# Small-molecule profile of whole Centroptilum triangulifer mayfly larvae with dark wing pads

Dark wing pads mark last-instar mayfly larvae that are about to moult into the winged subimago. This sample consists of such larvae of Centroptilum triangulifer, taken from a control cohort kept at 22 °C and frozen whole in pools after the gut had been emptied by starvation. Metabolites were extracted in aqueous acetonitrile, derivatised by methoximation and trimethylsilylation, and measured by gas chromatography-mass spectrometry.

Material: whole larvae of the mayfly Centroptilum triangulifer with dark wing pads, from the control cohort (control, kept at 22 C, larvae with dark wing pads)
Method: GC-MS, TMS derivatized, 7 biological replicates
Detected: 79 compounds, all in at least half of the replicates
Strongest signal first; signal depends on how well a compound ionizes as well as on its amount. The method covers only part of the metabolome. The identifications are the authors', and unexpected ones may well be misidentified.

1. Proline
2. Stearic acid
3. Serine
4. Alanine
5. Glycine
6. Valine
7. Isoleucine
8. Threonine
9. Leucine
10. Citric acid
11. Tryptophan
12. Pyroglutamic acid
13. Mannitol
14. AMP
15. Ornithine
16. MG 18:0
17. beta-Alanine
18. Tyrosine
19. Palmitic acid
20. Uric acid
21. Glucose
22. Nicotinic acid
23. Ethanolamine
24. Myristic acid
25. Fumaric acid
26. Succinic acid
27. Uridine or CDP
28. Glyceric acid
29. Lactic acid
30. myo-Inositol
31. Palmitoleic acid
32. Malic acid
33. Galactose
34. Arachidonic acid
35. Benzoic acid
36. Nonanoic acid
37. Arachidic acid
38. Lauric acid
39. Glucose 6-phosphate
40. Cystine
41. Heptadecanoic acid
42. Arabitol
43. Asparagine
44. Gluconic acid lactone
45. 2-Pyrrolidinone
46. Ribitol
47. Putrescine
48. Uracil
49. Erythritol
50. Inosine
51. Pentadecanoic acid
52. Xylose
53. Dodecanol
54. 2,5-Dihydroxypyrazine
55. Elaidic acid or Oleic acid
56. Pelargonic acid
57. Adenosine
58. Adenine
59. Glycolic acid
60. Maltose
61. Phenylalanine
62. trans-4-Hydroxyproline
63. Melezitose
64. Octadecanol
65. Uridine 5'-monophosphate
66. Cholesterol
67. Pipecolic acid
68. Urea
69. Thymine
70. Dihydroxyacetone
71. Salicylic acid
72. Pantothenic acid
73. Spermidine
74. alpha-Tocopherol
75. Glutaric acid
76. Methylmaleic acid
77. Linoleic acid
78. Methionine
79. Xanthine

Proline ranks first, followed by stearic acid, serine, alanine, glycine and valine. Proline is a major energy substrate for insect flight muscle and a common store in late-stage insects. Citric acid and monostearoylglycerol also rank relatively high in these larvae, which are close to the moult.